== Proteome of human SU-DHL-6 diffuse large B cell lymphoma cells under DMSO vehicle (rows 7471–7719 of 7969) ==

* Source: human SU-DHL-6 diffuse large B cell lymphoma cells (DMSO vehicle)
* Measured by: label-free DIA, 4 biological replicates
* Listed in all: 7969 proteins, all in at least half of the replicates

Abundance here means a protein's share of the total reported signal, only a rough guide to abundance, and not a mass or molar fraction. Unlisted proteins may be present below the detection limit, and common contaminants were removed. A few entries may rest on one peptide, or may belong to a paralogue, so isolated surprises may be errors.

7471. HHEX (Hematopoietically-expressed homeobox protein HHEX) — 0.56 ppm, detected in 2 of 4
7472. HFE (Hereditary hemochromatosis protein) — 0.56 ppm
7473. JCHAIN (Immunoglobulin J chain) — 0.55 ppm
7474. RAD54B (DNA repair and recombination protein RAD54B) — 0.55 ppm
7475. ZNF708 (Zinc finger protein 708) — 0.55 ppm, detected in 3 of 4
7476. SINHCAF (SIN3-HDAC complex-associated factor) — 0.55 ppm, detected in 2 of 4
7477. FAM98C (Protein FAM98C) — 0.55 ppm
7478. ZNF845/ZNF525 (Zinc finger protein 845) — 0.55 ppm
7479. NDEL1 (Nuclear distribution protein nudE-like 1) — 0.55 ppm
7480. NFIX (Nuclear factor 1 X-type) — 0.54 ppm
7481. MOSPD3 (Motile sperm domain-containing protein 3) — 0.54 ppm
7482. SPRY1 (Protein sprouty homolog 1) — 0.54 ppm
7483. BHMT/BHMT2 (Betaine--homocysteine S-methyltransferase 1) — 0.54 ppm, detected in 2 of 4
7484. SMIM13 (Small integral membrane protein 13) — 0.54 ppm
7485. BCL7C (B-cell CLL/lymphoma 7 protein family member C) — 0.53 ppm
7486. MRC2 (C-type mannose receptor 2) — 0.53 ppm
7487. KLHL42 (Kelch-like protein 42) — 0.53 ppm
7488. DMWD (Dystrophia myotonica WD repeat-containing protein) — 0.53 ppm
7489. LFNG (Beta-1,3-N-acetylglucosaminyltransferase lunatic fringe) — 0.53 ppm, detected in 2 of 4
7490. TAB3 (TGF-beta-activated kinase 1 and MAP3K7-binding protein 3) — 0.53 ppm
7491. RUNDC1 (RUN domain-containing protein 1) — 0.53 ppm
7492. EIF4EBP1 (Eukaryotic translation initiation factor 4E-binding protein 1) — 0.53 ppm
7493. MISP (Mitotic interactor and substrate of PLK1) — 0.53 ppm
7494. RTTN (Rotatin) — 0.52 ppm
7495. PACS2 (Phosphofurin acidic cluster sorting protein 2) — 0.52 ppm
7496. ICE1 (Little elongation complex subunit 1) — 0.52 ppm
7497. SNX18 (Sorting nexin-18) — 0.52 ppm
7498. ZNF611 (Zinc finger protein 611) — 0.52 ppm
7499. LHFPL2 (LHFPL tetraspan subfamily member 2 protein) — 0.52 ppm, detected in 3 of 4
7500. FAM171A1 (Protein FAM171A1) — 0.52 ppm
7501. TLCD4 (TLC domain-containing protein 4) — 0.52 ppm
7502. CDK2AP1 (Cyclin-dependent kinase 2-associated protein 1) — 0.51 ppm
7503. STAT5A (Signal transducer and activator of transcription 5A) — 0.51 ppm, detected in 3 of 4
7504. CCDC28A (Coiled-coil domain-containing protein 28A) — 0.51 ppm
7505. ZNF747/ZNF764 (Zinc finger protein 747) — 0.51 ppm
7506. LYL1 (Protein lyl-1) — 0.51 ppm
7507. ADCY3 (Adenylate cyclase type 3) — 0.51 ppm
7508. CEP68 (Centrosomal protein of 68 kDa) — 0.51 ppm
7509. FZD2/FZD7 (Frizzled-2) — 0.5 ppm
7510. AMDHD1 (Probable imidazolonepropionase) — 0.5 ppm
7511. ETV3 (ETS translocation variant 3) — 0.5 ppm
7512. SPATA33 (Spermatogenesis-associated protein 33) — 0.5 ppm
7513. ZNF101 (Zinc finger protein 101) — 0.5 ppm, detected in 3 of 4
7514. B4GALT4 (Beta-1,4-galactosyltransferase 4) — 0.5 ppm, detected in 2 of 4
7515. CEP120 (Centrosomal protein of 120 kDa) — 0.5 ppm
7516. SAV1 (Protein salvador homolog 1) — 0.5 ppm, detected in 3 of 4
7517. MIGA2 (Mitoguardin 2) — 0.5 ppm, detected in 3 of 4
7518. PABIR2 (PABIR family member 2) — 0.5 ppm
7519. RNF146 (E3 ubiquitin-protein ligase RNF146) — 0.49 ppm
7520. ABRAXAS1 (BRCA1-A complex subunit Abraxas 1) — 0.49 ppm
7521. BST2 (Bone marrow stromal antigen 2) — 0.49 ppm, detected in 3 of 4
7522. SSBP3 (Single-stranded DNA-binding protein 3) — 0.49 ppm
7523. CDH10 (Cadherin-10) — 0.49 ppm, detected in 3 of 4
7524. ZKSCAN4 (Zinc finger protein with KRAB and SCAN domains 4) — 0.48 ppm
7525. SNRNP25 (U11/U12 small nuclear ribonucleoprotein 25 kDa protein) — 0.48 ppm
7526. ST3GAL5 (Lactosylceramide alpha-2,3-sialyltransferase) — 0.48 ppm, detected in 3 of 4
7527. RHBDD2 (Rhomboid domain-containing protein 2) — 0.48 ppm
7528. TRERF1 (Transcriptional-regulating factor 1) — 0.48 ppm
7529. UMAD1 (UBAP1-MVB12-associated (UMA)-domain containing protein 1) — 0.48 ppm
7530. DBP (D site-binding protein) — 0.48 ppm, detected in 3 of 4
7531. ZNF888/ZNF468/ZNF28 (Zinc finger protein 888) — 0.47 ppm
7532. PTPN22 (Tyrosine-protein phosphatase non-receptor type 22) — 0.47 ppm
7533. ZNF551 (Zinc finger protein 551) — 0.47 ppm, detected in 3 of 4
7534. STRIP2 (Striatin-interacting protein 2) — 0.47 ppm
7535. DIPK1A (Divergent protein kinase domain 1A) — 0.47 ppm
7536. LATS1 (Serine/threonine-protein kinase LATS1) — 0.47 ppm
7537. BRF2 (Transcription factor IIIB 50 kDa subunit) — 0.47 ppm
7538. TGFBR3 (Transforming growth factor beta receptor type 3) — 0.47 ppm
7539. NIPSNAP3B (Protein NipSnap homolog 3B) — 0.46 ppm, detected in 3 of 4
7540. RAB11FIP5 (Rab11 family-interacting protein 5) — 0.46 ppm
7541. ATP6V0D2 (V-type proton ATPase subunit d 2) — 0.46 ppm
7542. DYNC2I2 (Cytoplasmic dynein 2 intermediate chain 2) — 0.46 ppm
7543. METAP1D (Methionine aminopeptidase 1D, mitochondrial) — 0.46 ppm
7544. C6orf120 (UPF0669 protein C6orf120) — 0.46 ppm
7545. GALNT10 (Polypeptide N-acetylgalactosaminyltransferase 10) — 0.46 ppm
7546. MPP2 (MAGUK p55 subfamily member 2) — 0.46 ppm
7547. EDEM2 (ER degradation-enhancing alpha-mannosidase-like protein 2) — 0.46 ppm
7548. DIPK1B (Divergent protein kinase domain 1B) — 0.46 ppm
7549. IMMP1L (Mitochondrial inner membrane protease subunit 1) — 0.45 ppm
7550. LMBR1 (Limb region 1 protein homolog) — 0.45 ppm, detected in 3 of 4
7551. IL4R (Interleukin-4 receptor subunit alpha) — 0.45 ppm
7552. DCBLD2 (Discoidin, CUB and LCCL domain-containing protein 2) — 0.45 ppm
7553. CYP4V2 (Cytochrome P450 4V2) — 0.45 ppm, detected in 3 of 4
7554. LGALS7 (Galectin-7) — 0.45 ppm, detected in 2 of 4
7555. HEG1 (Protein HEG homolog 1) — 0.45 ppm
7556. LRFN3 (Leucine-rich repeat and fibronectin type-III domain-containing protein 3) — 0.45 ppm
7557. ANTKMT (Adenine nucleotide translocase lysine N-methyltransferase) — 0.44 ppm, detected in 3 of 4
7558. ARHGAP21 (Rho GTPase-activating protein 21) — 0.44 ppm, detected in 3 of 4
7559. MED7 (Mediator of RNA polymerase II transcription subunit 7) — 0.44 ppm
7560. SIRT7 (NAD-dependent protein deacetylase sirtuin-7) — 0.44 ppm
7561. ARID3B (AT-rich interactive domain-containing protein 3B) — 0.44 ppm
7562. ENTR1 (Endosome-associated-trafficking regulator 1) — 0.44 ppm
7563. ZBTB7B (Zinc finger and BTB domain-containing protein 7B) — 0.44 ppm
7564. DPYSL4 (Dihydropyrimidinase-related protein 4) — 0.44 ppm
7565. DBF4 (Protein DBF4 homolog A) — 0.44 ppm
7566. USP6NL (USP6 N-terminal-like protein) — 0.44 ppm, detected in 2 of 4
7567. SLC25A38 (Mitochondrial glycine transporter) — 0.43 ppm
7568. CDR2 (Cerebellar degeneration-related protein 2) — 0.43 ppm
7569. SFN (14-3-3 protein sigma) — 0.43 ppm, detected in 2 of 4
7570. ACOX3 (Peroxisomal acyl-coenzyme A oxidase 3) — 0.43 ppm
7571. HMGXB4 (HMG domain-containing protein 4) — 0.43 ppm
7572. SLC16A13 (Monocarboxylate transporter 13) — 0.43 ppm
7573. JRK (Jerky protein homolog) — 0.43 ppm
7574. WHAMM (WASP homolog-associated protein with actin, membranes and microtubules) — 0.43 ppm
7575. LBH (Protein LBH) — 0.43 ppm
7576. TNRC18 (Trinucleotide repeat-containing gene 18 protein) — 0.43 ppm
7577. CD99 (CD99 antigen) — 0.43 ppm
7578. C1orf50 (Uncharacterized protein C1orf50) — 0.43 ppm
7579. SETD1B (Histone-lysine N-methyltransferase SETD1B) — 0.43 ppm
7580. AKTIP (AKT-interacting protein) — 0.42 ppm
7581. KLHL21 (Kelch-like protein 21) — 0.42 ppm
7582. ABCD1 (ATP-binding cassette sub-family D member 1) — 0.42 ppm
7583. EID1 (EP300-interacting inhibitor of differentiation 1) — 0.42 ppm
7584. COX19 (Cytochrome c oxidase assembly protein COX19) — 0.42 ppm
7585. GBP2 (Guanylate-binding protein 2) — 0.42 ppm
7586. MED31 (Mediator of RNA polymerase II transcription subunit 31) — 0.42 ppm
7587. ADGRE2 (Adhesion G protein-coupled receptor E2) — 0.42 ppm
7588. RGL2 (Ral guanine nucleotide dissociation stimulator-like 2) — 0.42 ppm
7589. TNFRSF1A (Tumor necrosis factor receptor superfamily member 1A) — 0.42 ppm, detected in 3 of 4
7590. SCMH1 (Polycomb protein SCMH1) — 0.42 ppm
7591. CPEB4/CPEB3/CPEB2 (Cytoplasmic polyadenylation element-binding protein 4) — 0.42 ppm
7592. BCL2L12 (Bcl-2-like protein 12) — 0.41 ppm
7593. NHSL1 (NHS-like protein 1) — 0.41 ppm
7594. ZNF358 (Zinc finger protein 358) — 0.41 ppm
7595. BCDIN3D (RNA 5'-monophosphate methyltransferase) — 0.41 ppm, detected in 3 of 4
7596. ALS2 (Alsin) — 0.41 ppm, detected in 3 of 4
7597. ZNF525 (Zinc finger protein 525) — 0.41 ppm
7598. TCEA2 (Transcription elongation factor A protein 2) — 0.41 ppm
7599. RWDD2A (RWD domain-containing protein 2A) — 0.4 ppm
7600. SLC9A7 (Sodium/hydrogen exchanger 7) — 0.4 ppm
7601. FAM53B (Protein FAM53B) — 0.4 ppm
7602. PPP2R3C (Serine/threonine-protein phosphatase 2A regulatory subunit B'' subunit gamma) — 0.4 ppm
7603. FBXW5 (F-box/WD repeat-containing protein 5) — 0.4 ppm
7604. FOXM1 (Forkhead box protein M1) — 0.4 ppm
7605. TMTC3 (Protein O-mannosyl-transferase TMTC3) — 0.4 ppm
7606. FAM200C (Protein FAM200C) — 0.39 ppm, detected in 3 of 4
7607. FEM1A/FEM1C (Protein fem-1 homolog A) — 0.39 ppm
7608. KCTD21/KCTD1 (BTB/POZ domain-containing protein KCTD21) — 0.39 ppm
7609. COQ3 (Ubiquinone biosynthesis O-methyltransferase, mitochondrial) — 0.39 ppm
7610. SLC67A1 (Solute carrier family 67 member A1) — 0.39 ppm
7611. FAM210B (Protein FAM210B, mitochondrial) — 0.39 ppm
7612. RELB (Transcription factor RelB) — 0.39 ppm
7613. REEP2 (Receptor expression-enhancing protein 2) — 0.38 ppm
7614. CACNB3 (Voltage-dependent L-type calcium channel subunit beta-3) — 0.38 ppm
7615. ASNSD1 (Asparagine synthetase domain-containing protein 1) — 0.38 ppm
7616. RAB9B (Ras-related protein Rab-9B) — 0.38 ppm, detected in 3 of 4
7617. NAA11 (N-alpha-acetyltransferase 11) — 0.38 ppm
7618. TATDN2 (3'-5' RNA nuclease TATDN2) — 0.38 ppm
7619. RNF24 (RING finger protein 24) — 0.38 ppm
7620. ZMAT3 (Zinc finger matrin-type protein 3) — 0.38 ppm
7621. TEDC2 (Tubulin epsilon and delta complex protein 2) — 0.37 ppm
7622. ARAP2 (Arf-GAP with Rho-GAP domain, ANK repeat and PH domain-containing protein 2) — 0.37 ppm
7623. STARD9/KIF9 (StAR-related lipid transfer protein 9) — 0.37 ppm, detected in 3 of 4
7624. PAQR4 (Progestin and adipoQ receptor family member 4) — 0.37 ppm
7625. SULT1A2/SULT1A1 (Sulfotransferase 1A2) — 0.37 ppm
7626. SPRTN (DNA-dependent metalloprotease SPRTN) — 0.37 ppm
7627. IGHD (Immunoglobulin heavy constant delta) — 0.37 ppm
7628. AZGP1 (Zinc-alpha-2-glycoprotein) — 0.36 ppm, detected in 2 of 4
7629. MEX3B (RNA-binding protein MEX3B) — 0.36 ppm
7630. RTN4R (Reticulon-4 receptor) — 0.36 ppm
7631. SUPT3H (Transcription initiation protein SPT3 homolog) — 0.36 ppm
7632. MAPDA (N6-Methyl-AMP deaminase) — 0.36 ppm, detected in 3 of 4
7633. SLF1 (SMC5-SMC6 complex localization factor protein 1) — 0.35 ppm
7634. R3HDM4 (R3H domain-containing protein 4) — 0.34 ppm
7635. RHBDF2 (Inactive rhomboid protein 2) — 0.34 ppm, detected in 3 of 4
7636. PEX2 (Peroxisome biogenesis factor 2) — 0.34 ppm
7637. MCOLN1 (Mucolipin-1) — 0.34 ppm
7638. TTC3 (E3 ubiquitin-protein ligase TTC3) — 0.34 ppm
7639. SMIM7 (Small integral membrane protein 7) — 0.34 ppm
7640. PKLR (Pyruvate kinase PKLR) — 0.34 ppm, detected in 2 of 4
7641. GFOD2 (Glucose-fructose oxidoreductase domain-containing protein 2) — 0.34 ppm
7642. WASL (Actin nucleation-promoting factor WASL) — 0.34 ppm
7643. MSH2 (DNA mismatch repair protein Msh2) — 0.34 ppm
7644. ZNF408 (Zinc finger protein 408) — 0.33 ppm
7645. NCF1B/NCF1 (Putative neutrophil cytosol factor 1B) — 0.33 ppm, detected in 2 of 4
7646. TCTN3 (Tectonic-3) — 0.33 ppm, detected in 3 of 4
7647. ZNF652 (Zinc finger protein 652) — 0.33 ppm
7648. DGKQ (Diacylglycerol kinase theta) — 0.33 ppm
7649. IFT56 (Intraflagellar transport protein 56) — 0.32 ppm
7650. PDZD11 (PDZ domain-containing protein 11) — 0.32 ppm, detected in 2 of 4
7651. TFE3 (Transcription factor E3) — 0.32 ppm
7652. TICRR (Treslin) — 0.32 ppm
7653. NCF2 (Neutrophil cytosol factor 2) — 0.32 ppm
7654. MINDY1 (Ubiquitin carboxyl-terminal hydrolase MINDY-1) — 0.32 ppm
7655. CMC2 (COX assembly mitochondrial protein 2 homolog) — 0.32 ppm
7656. ARHGAP6 (Rho GTPase-activating protein 6) — 0.32 ppm, detected in 3 of 4
7657. HDAC9 (Histone deacetylase 9) — 0.31 ppm
7658. UBXN2A (UBX domain-containing protein 2A) — 0.31 ppm
7659. DISC1 (Disrupted in schizophrenia 1 protein) — 0.31 ppm
7660. MSANTD7 (Myb/SANT-like DNA-binding domain-containing protein 7) — 0.31 ppm
7661. COQ4 (Ubiquinone biosynthesis protein COQ4 homolog, mitochondrial) — 0.3 ppm, detected in 2 of 4
7662. ZSCAN21 (Zinc finger and SCAN domain-containing protein 21) — 0.3 ppm
7663. RPP21 (Ribonuclease P protein subunit p21) — 0.3 ppm
7664. EXT2 (Exostosin-2) — 0.3 ppm
7665. PIDD1 (p53-induced death domain-containing protein 1) — 0.29 ppm
7666. NDST1 (Bifunctional heparan sulfate N-deacetylase/N-sulfotransferase 1) — 0.29 ppm
7667. NEK3 (Serine/threonine-protein kinase Nek3) — 0.29 ppm
7668. WFS1 (Wolframin) — 0.29 ppm
7669. LDLRAD4 (Low-density lipoprotein receptor class A domain-containing protein 4) — 0.29 ppm
7670. CCDC126 (Coiled-coil domain-containing protein 126) — 0.29 ppm, detected in 3 of 4
7671. STX11 (Syntaxin-11) — 0.29 ppm, detected in 3 of 4
7672. ZNF202 (Zinc finger protein 202) — 0.29 ppm, detected in 2 of 4
7673. SERPING1 (Plasma protease C1 inhibitor) — 0.29 ppm, detected in 3 of 4
7674. HEMK1 (MTRF1L release factor glutamine methyltransferase) — 0.29 ppm, detected in 3 of 4
7675. CCHCR1 (Coiled-coil alpha-helical rod protein 1) — 0.29 ppm
7676. RILP (Rab-interacting lysosomal protein) — 0.29 ppm
7677. SLC6A9 (Sodium- and chloride-dependent glycine transporter 1) — 0.28 ppm, detected in 3 of 4
7678. MRNIP (MRN complex-interacting protein) — 0.28 ppm
7679. GOLGA1 (Golgin subfamily A member 1) — 0.28 ppm, detected in 2 of 4
7680. PPP1R3E (Protein phosphatase 1 regulatory subunit 3E) — 0.28 ppm
7681. CBX6 (Chromobox protein homolog 6) — 0.28 ppm, detected in 3 of 4
7682. TRAPPC6A (Trafficking protein particle complex subunit 6A) — 0.28 ppm, detected in 2 of 4
7683. ZNRF3 (E3 ubiquitin-protein ligase ZNRF3) — 0.28 ppm
7684. MT-ATP8 (ATP synthase F(0) complex subunit 8) — 0.28 ppm, detected in 3 of 4
7685. RNF144B (E3 ubiquitin-protein ligase RNF144B) — 0.27 ppm
7686. CRISPLD1 (Cysteine-rich secretory protein LCCL domain-containing 1) — 0.27 ppm
7687. KBTBD6 (Kelch repeat and BTB domain-containing protein 6) — 0.27 ppm, detected in 3 of 4
7688. SLCO4A1 (Solute carrier organic anion transporter family member 4A1) — 0.27 ppm
7689. ASB8 (Ankyrin repeat and SOCS box protein 8) — 0.27 ppm
7690. SOS2 (Son of sevenless homolog 2) — 0.27 ppm, detected in 2 of 4
7691. GALNT12 (Polypeptide N-acetylgalactosaminyltransferase 12) — 0.27 ppm, detected in 2 of 4
7692. NR1H2 (Oxysterols receptor LXR-beta) — 0.27 ppm
7693. BACH1 (Transcription regulator protein BACH1) — 0.27 ppm
7694. STARD10 (START domain-containing protein 10) — 0.26 ppm
7695. CTC1 (CST complex subunit CTC1) — 0.26 ppm, detected in 3 of 4
7696. EFCAB2 (Dynein regulatory complex protein 8) — 0.26 ppm
7697. MUS81 (Structure-specific endonuclease subunit MUS81) — 0.26 ppm
7698. NEIL3 (Endonuclease 8-like 3) — 0.26 ppm
7699. FGD2 (FYVE, RhoGEF and PH domain-containing protein 2) — 0.26 ppm
7700. ASAP3 (Arf-GAP with SH3 domain, ANK repeat and PH domain-containing protein 3) — 0.25 ppm, detected in 3 of 4
7701. CMC4 (Cx9C motif-containing protein 4) — 0.25 ppm, detected in 3 of 4
7702. EEIG2 (EEIG family member 2) — 0.25 ppm
7703. RUFY3 (Protein RUFY3) — 0.25 ppm
7704. DNAJC25 (DnaJ homolog subfamily C member 25) — 0.25 ppm
7705. ZEB1 (Zinc finger E-box-binding homeobox 1) — 0.25 ppm
7706. SMUG1 (Single-strand selective monofunctional uracil DNA glycosylase) — 0.25 ppm
7707. ABHD17A (Alpha/beta hydrolase domain-containing protein 17A) — 0.24 ppm, detected in 2 of 4
7708. TMEM242 (Transmembrane protein 242) — 0.24 ppm, detected in 3 of 4
7709. DDO (D-aspartate oxidase) — 0.24 ppm, detected in 3 of 4
7710. SENP2 (Sentrin-specific protease 2) — 0.24 ppm, detected in 3 of 4
7711. DENND11 (DENN domain-containing protein 11) — 0.24 ppm
7712. C19orf12 (Protein C19orf12) — 0.24 ppm
7713. TMEM143 (Transmembrane protein 143) — 0.24 ppm
7714. BICRAL (BRD4-interacting chromatin-remodeling complex-associated protein-like) — 0.24 ppm
7715. DEAF1 (Deformed epidermal autoregulatory factor 1 homolog) — 0.24 ppm
7716. CNNM2 (Metal transporter CNNM2) — 0.24 ppm
7717. PHLDA3 (Pleckstrin homology-like domain family A member 3) — 0.24 ppm
7718. ZNF614 (Zinc finger protein 614) — 0.24 ppm, detected in 3 of 4
7719. MDM4 (Protein Mdm4) — 0.24 ppm